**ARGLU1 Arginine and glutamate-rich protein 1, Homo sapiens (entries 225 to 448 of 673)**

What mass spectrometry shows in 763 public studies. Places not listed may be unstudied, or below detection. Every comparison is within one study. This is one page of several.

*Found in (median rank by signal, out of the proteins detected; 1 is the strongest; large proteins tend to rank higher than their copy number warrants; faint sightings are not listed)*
- neural stem cell spheroids; #1300 of 2600 (1 study)
- foreskin fibroblasts; #2100 of 7200 (1 study)
- NT2-D1 cells; #1800 of 4800 (1 study)
- Kasumi-1 cells; #1800 of 5000 (2 studies, 1600 to 1900)
- hepatocytes; #1800 of 5100 (3 studies, 1700 to 2100)
- NB4 cells; #1800 of 4900 (2 studies, 1300 to 2300)
- A549 cells; #2200 of 7300 (18 studies, middle half 1900 to 3100)
- HUVEC; #2400 of 8500 (3 studies, 2300 to 2600)
- iPSC-derived retinal pigment epithelium; #2200 of 7600 (1 study)
- SKOV3-IP1 cells; #2000 of 6300 (1 study)
- nasal epithelium ALI culture; #1700 of 4300 (1 study)
- SiHa cells (Homo sapiens with Human papillomavirus type 16); #1600 of 3900 (1 study)
- medulloblastoma tumor; #2300 of 8300 (1 study)
- head and neck squamous cell carcinoma tumor; #2500 of 9200 (1 study)
- cerebellum; #1600 of 3800 (2 studies, 1000 to 2200)
- HMEC-1 cells; #1500 of 3300 (1 study)
- monocyte-derived macrophages; #2000 of 5700 (5 studies, 1200 to 3600)
- tonsil; #1800 of 5000 (1 study)
- SCC61 cells; #1500 of 3300 (1 study)
- colon; #2000 of 5600 (2 studies, 1800 to 2200)
- pheochromocytoma cells; #1600 of 3600 (1 study)
- melanoma; #2300 of 7300 (3 studies, 2100 to 4300)
- MFM223 and MDA-MB-231 cells; #2200 of 6900 (1 study)
- jejunal enterocytes; #2100 of 6200 (1 study)
- nasal epithelium ALI culture (Homo sapiens with Severe acute respiratory syndrome coronavirus 2); #1700 of 4300 (1 study)
- induced neurons; #2200 of 6700 (4 studies, 86 to 2400)
- MIA PaCa-2 cells; #2100 of 6100 (7 studies, 860 to 3200)
- AC16 cells (Homo sapiens with Severe acute respiratory syndrome coronavirus 2); #1800 of 4400 (1 study)
- UM-UC-3 cells; #1900 of 5200 (1 study)
- A-498 cells; #2300 of 7400 (1 study)
- iPSC-derived myoblasts; #2000 of 5700 (1 study)
- HT-29 cells; #2300 of 7500 (5 studies, 1100 to 3000)
- A549-hACE2 cells (Homo sapiens with Severe acute respiratory syndrome coronavirus 2); #2200 of 6700 (1 study)
- skin; #1800 of 4700 (3 studies, 1700 to 2600)
- CD4+ CAR-T cells; #1900 of 5100 (1 study)
- HL-60 cells; #2000 of 5500 (2 studies, 1600 to 2400)
- colorectal adenoma; #2000 of 5200 (2 studies, 1400 to 2600)
- breast tumor; #1900 of 4700 (4 studies, 960 to 3300)
- hepatic stellate cells; #2200 of 6400 (1 study)
- U-87 MG cells; #2000 of 5400 (2 studies, 1500 to 2600)
- SF188 cells; #1400 of 2800 (1 study)
- iPSC-derived astrocytes; #2300 of 6800 (4 studies, 1300 to 4200)
- peripheral blood AML blasts; #2100 of 5500 (1 study)
- peripheral blood leukemia cells; #2100 of 5600 (3 studies, 2000 to 2600)
- EBC-1 cells; #2300 of 7100 (1 study)
- KYSE-270 cells; #2500 of 8300 (1 study)
- endothelial colony forming cells; #2600 of 8300 (1 study)
- LNCaP-abl cells; #1200 of 1900 (1 study)
- A549 cells (Homo sapiens with Severe acute respiratory syndrome coronavirus 2); #2200 of 6000 (2 studies, 2000 to 2400)
- SK-OV-3 cells; #2000 of 4800 (3 studies, 1200 to 2800)
- A549-hACE2 cells; #2300 of 6700 (1 study)
- differentiated neural progenitor cells; #2200 of 5900 (1 study)
- LOUCY cells; #1700 of 3600 (1 study)
- LPS141 cells; #2300 of 6600 (1 study)
- TIG-3 cells; #2300 of 6700 (1 study)
- LS1034 cells; #2500 of 7900 (1 study)
- cultured adipocytes; #2200 of 6000 (1 study)
- thymus; #1600 of 3100 (1 study)
- NB1 cells; #2600 of 8300 (2 studies, 2300 to 3000)
- granulosa cells; #1900 of 4600 (2 studies, 1600 to 2300)
- A549-ACE2 cells (Homo sapiens with Severe acute respiratory syndrome coronavirus 2); #2200 of 5700 (3 studies, 1500 to 2700)
- hTERT RPE-1 cells; #2600 of 7800 (2 studies, 1500 to 3600)
- perirhinal cortex; #2000 of 4900 (1 study)
- BT-549 cells; #2400 of 7000 (3 studies, 930 to 3200)
- mesenchymal stem cells; #2400 of 6900 (2 studies, 1800 to 3000)
- imBMEP-A cells; #1700 of 3500 (1 study)
- HCT116 cells; #2300 of 6000 (25 studies, middle half 1600 to 2600)
- pluripotent stem cell-derived neurons; #1900 of 4100 (1 study)
- thyroid; #1300 of 1900 (1 study)
- H441 cells; #2600 of 7600 (3 studies, 890 to 3400)
- KGN cells; #1800 of 3800 (2 studies, 1100 to 2500)
- colorectal tumor; #2600 of 8000 (2 studies, 2000 to 3300)
- HaCaT cells; #2300 of 5800 (5 studies, 1400 to 3700)
- OCI-Ly1 cells; #2600 of 7900 (1 study)
- SK-N-SH cells (Homo sapiens with Japanese encephalitis virus); #1700 of 3200 (1 study)
- ARPE-19 cells; #2400 of 6600 (2 studies, 2200 to 2700)
- fibroblasts (Homo sapiens with Human betaherpesvirus 5); #2500 of 6900 (1 study)
- SK-N-SH cells (Homo sapiens with West Nile virus); #1700 of 3200 (1 study)
- RPMI-8226 cells; #2400 of 6200 (2 studies, 1800 to 2900)
- craniopharyngioma; #2200 of 5300 (1 study)
- MDA-MB-468 cells; #2800 of 8800 (2 studies, 1400 to 4200)
- olfactory mucosa; #1700 of 3300 (1 study)
- monocytes; #1700 of 3000 (1 study)
- Caco-2 cells (Homo sapiens with Severe acute respiratory syndrome coronavirus 2); #2200 of 5100 (4 studies, 1400 to 2800)
- Ewing sarcoma xenograft tumors (Homo sapiens with Mus musculus); #2300 of 5600 (1 study)
- esophagus; #2300 of 5900 (2 studies, 2200 to 2500)
- HEK293T cells; #2400 of 6300 (25 studies, middle half 1700 to 2700)
- aortic endothelial cells; #2400 of 6100 (2 studies, 1700 to 3000)
- H460 cells; #2500 of 6500 (1 study)
- OMM2.5 cells; #1800 of 3400 (1 study)
- colorectal cancer organoids; #2400 of 6300 (2 studies, 2100 to 2800)
- epidermis; #1600 of 2600 (1 study)
- HPAC cells; #2400 of 6100 (1 study)
- SK-N-SH cells; #1800 of 3300 (1 study)
- MKL-1 cells (Homo sapiens with Merkel cell polyomavirus); #1900 of 3900 (1 study)
- HT-1080 cells; #2200 of 5000 (5 studies, 740 to 4200)
- cortical plate; #1600 of 2600 (1 study)
- EA.hy926 cells; #2700 of 7900 (2 studies, 2500 to 3000)
- RD cells; #2700 of 7700 (2 studies, 2700 to 2800)
- H1792 cells; #1700 of 2900 (1 study)
- LGG275 astrocytoma cells; #2300 of 5300 (1 study)
- KMS-34 cells; #2100 of 4700 (1 study)
- MV4-11 cells; #2600 of 7000 (4 studies, 1400 to 2900)
- MCF-7 cells; #2700 of 7200 (13 studies, middle half 1800 to 3400)
- brain microvascular endothelial cells; #2200 of 4900 (5 studies, 1900 to 3200)
- ventricular zone; #1600 of 2600 (1 study)
- DLD-1 cells; #2200 of 4600 (7 studies, 980 to 3700)
- T2 cells; #2200 of 4700 (1 study)
- low-grade serous ovarian carcinoma cell lines; #2400 of 5500 (1 study)
- RPE1 cells; #2300 of 5100 (2 studies, 2200 to 2400)
- THP-1 cells (Homo sapiens with Semliki Forest virus); #2300 of 4900 (1 study)
- HepG2 cells; #2800 of 7400 (14 studies, middle half 1800 to 3100)
- HFFF-TERT fibroblasts (Homo sapiens with Human betaherpesvirus 5); #2700 of 7000 (2 studies, 2500 to 2900)
- AGS cells; #2300 of 5300 (3 studies, 1900 to 2800)
- jejunal mucosa; #2600 of 6400 (1 study)
- lung endothelial cells; #3000 of 8500 (1 study)
- melanoma tumor; #1700 of 2700 (1 study)
- brain endothelial cells; #3000 of 8500 (1 study)
- iPSC-derived midbrain dopaminergic neurons; #2700 of 6800 (2 studies, 1200 to 4100)
- induced hepatocytes; #2500 of 5900 (1 study)
- HCC1937 cells; #2100 of 4100 (1 study)
- kidney organoids; #2000 of 3800 (2 studies, 2000 to 2100)
- fibroblasts (Homo sapiens with human cytomegalovirus); #2700 of 6600 (1 study)
- microglia; #2800 of 7200 (1 study)
- OVCAR-8 cells; #2600 of 6300 (2 studies, 1900 to 3300)
- liver; #2500 of 5700 (6 studies, 960 to 3400)
- brain; #2500 of 5700 (2 studies, 1800 to 3200)
- HGEK-16 gingival keratinocytes (Homo sapiens with Aggregatibacter actinomycetemcomitans); #1900 of 3300 (1 study)
- naive T cells; #2400 of 5400 (1 study)
- exocrine pancreas; #2500 of 5800 (2 studies, 2100 to 3000)
- SU.86.86 cells; #2900 of 7900 (1 study)
- mammary xenograft tumor (Homo sapiens with Mus musculus); #3000 of 8100 (1 study)
- kidney tubular epithelial cells; #3200 of 9200 (1 study)
- skin fibroblasts; #2400 of 5000 (4 studies, 960 to 2900)
- SW480 and SW620 cells; #2000 of 3700 (1 study)
- LNCaP cells; #2700 of 6300 (3 studies, 1600 to 4000)
- SK-MEL-28 cells; #2800 of 7000 (2 studies, 2000 to 3700)
- fibroblasts (Homo sapiens with Murine respirovirus); #2900 of 7300 (1 study)
- SW1990 cells; #2800 of 7000 (1 study)
- blood outgrowth endothelial cells; #3100 of 8300 (1 study)
- kidney endothelial cells; #3100 of 8500 (1 study)
- luminal progenitor cells; #2600 of 5800 (1 study)
- A2780 cells; #2900 of 7300 (3 studies, 960 to 3300)
- BT-474 cells; #2700 of 6100 (3 studies, 2600 to 3200)
- MCF10A cells; #2900 of 7300 (4 studies, 1000 to 4000)
- ovarian clear cell carcinoma cells; #2700 of 6100 (1 study)
- medulloblastoma; #3000 of 7700 (2 studies, 2300 to 3700)
- RCC4 cells; #2800 of 6300 (1 study)
- enteroids; #2700 of 6300 (1 study)
- osteosarcoma cells; #2900 of 7100 (1 study)
- intrahepatic cholangiocarcinoma cell lines; #1800 of 2700 (1 study)
- jejunal enteroids; #2900 of 6700 (1 study)
- K029A cells; #2800 of 6300 (1 study)
- A549-ACE2 cells (Homo sapiens with Severe acute respiratory syndrome-related coronavirus); #2700 of 5700 (1 study)
- HFFF2 cells; #2900 of 6700 (1 study)
- A549-ACE2 cells; #2700 of 5700 (3 studies, 1400 to 2700)
- skin-derived mast cells; #2300 of 4100 (1 study)
- iPSC-derived cardiomyocyte differentiation culture; #2300 of 4400 (1 study)
- PC-3 and PC-3M cells; #1800 of 2600 (1 study)
- retinal pigment epithelium; #3000 of 7100 (1 study)
- umbilical vein endothelial cells; #2700 of 5900 (3 studies, 2400 to 3900)
- activated CD4+ T cells; #2100 of 3400 (1 study)
- SQ20B cells; #2000 of 3200 (1 study)
- U2OS cells; #2600 of 5200 (10 studies, middle half 1500 to 2900)
- cardiac organoids; #2500 of 5000 (2 studies, 1800 to 3200)
- synovial membrane; #3000 of 7000 (1 study)
- HGEK-16 gingival keratinocytes (Homo sapiens with Aggregatibacter aphrophilus); #2100 of 3300 (1 study)
- HFFF2 cells (Homo sapiens with Human betaherpesvirus 5); #3000 of 6800 (1 study)
- induced regulatory T cells; #2100 of 3500 (1 study)
- dermal microvascular endothelial cells; #3000 of 6700 (2 studies, 2600 to 3400)
- synovial fibroblasts; #2300 of 4100 (2 studies, 980 to 3700)
- Panc-1 cells; #3100 of 7200 (4 studies, 3000 to 3200)
- liver endothelial cells; #3400 of 8400 (1 study)
- intestinal organoid monolayers (Homo sapiens with microbial community); #2900 of 6300 (1 study)
- HFFF-TERT fibroblasts; #3100 of 6900 (2 studies, 2500 to 3700)
- iPSC-derived cardiomyocytes; #3000 of 6200 (3 studies, 2900 to 3000)
- adipose tissue mast cells; #2100 of 3000 (1 study)
- bone marrow mesenchymal stem cells; #3200 of 7100 (1 study)
- SK-N-BE(2) cells (Homo sapiens with Human alphaherpesvirus 3); #2800 of 5600 (1 study)
- RH36 cells; #2500 of 4300 (1 study)
- MEL202 R625G-DEG cells; #3400 of 7900 (1 study)
- IGROV1 cells; #2800 of 5200 (1 study)
- T24 cells; #3400 of 7700 (2 studies, 2900 to 3900)
- prostate cancer organoids; #3300 of 7100 (1 study)
- giant cell tumor of bone cells; #3300 of 7000 (1 study)
- THP-1 macrophages (Homo sapiens with Vaccinia virus); #3300 of 7200 (1 study)
- PC-3 cells; #3400 of 7500 (4 studies, 1500 to 4300)
- GP2d cells; #3100 of 6200 (1 study)
- HSMM-C3 cells; #2500 of 4100 (1 study)
- pleura; #2900 of 5500 (1 study)
- HGEK-16 gingival keratinocytes (Homo sapiens with Aggregatibacter aphrophilus with Aggregatibacter actinomycetemcomitans); #2300 of 3300 (1 study)
- HFFF-TERT fibroblasts (Homo sapiens with Vaccinia virus); #3300 of 6900 (2 studies, 2700 to 3900)
- liver metastasis; #3300 of 7000 (1 study)
- mammary epithelial and breast cancer cell lines; #2600 of 4300 (1 study)
- iPSC-derived microglia; #3200 of 6700 (2 studies, 2600 to 3900)
- HFF-1 cells; #3400 of 7200 (2 studies, 3200 to 3600)
- memory T cells; #3000 of 5500 (1 study)
- MRC-5 cells; #2700 of 4700 (2 studies, 2300 to 3200)
- OVSAHO cells; #2800 of 5000 (1 study)
- TT cells; #3600 of 8100 (1 study)
- A549 cells (Homo sapiens with Human adenovirus C serotype 5); #3000 of 5600 (1 study)
- tumor pericytes; #3000 of 5600 (1 study)
- LS180 cells; #4200 of 11000 (1 study)
- keratinocytes; #2500 of 3800 (1 study)
- RC-K8 cells; #3600 of 7800 (1 study)
- OE33 cells; #3000 of 5500 (1 study)
- cancer-associated fibroblasts; #3300 of 6400 (1 study)
- NBL-S cells; #2600 of 3900 (1 study)
- MelJuSo cells; #3400 of 6700 (1 study)
- CD34+ bone marrow cells; #2700 of 4100 (1 study)
- rectal cancer; #2600 of 4000 (1 study)
- bronchial epithelial cells (Homo sapiens with Severe acute respiratory syndrome-related coronavirus); #3100 of 5400 (1 study)
- blood neutrophils; #2700 of 4100 (3 studies, 2400 to 3400)
- endometrium; #2600 of 4000 (1 study)
- SK-N-BE(2) cells; #3400 of 6600 (2 studies, 2900 to 3900)
- MRC-5 cells (Homo sapiens with Simian adenovirus Y25 with Severe acute respiratory syndrome coronavirus 2); #3200 of 5900 (1 study)
- HEK293T cells (Homo sapiens with Severe acute respiratory syndrome coronavirus 2); #3100 of 5200 (1 study)
- thoracic aorta; #3500 of 6800 (1 study)
- HFF-1 cells (Homo sapiens with Human betaherpesvirus 5); #3000 of 5100 (1 study)
- bronchial epithelial cells; #3100 of 5500 (1 study)
- cardiac endothelial cells; #3900 of 8400 (1 study)
- thyroid gland; #2700 of 4000 (1 study)
- osteoblasts; #3600 of 7100 (1 study)
- intestinal organoid monolayers; #3500 of 6300 (1 study)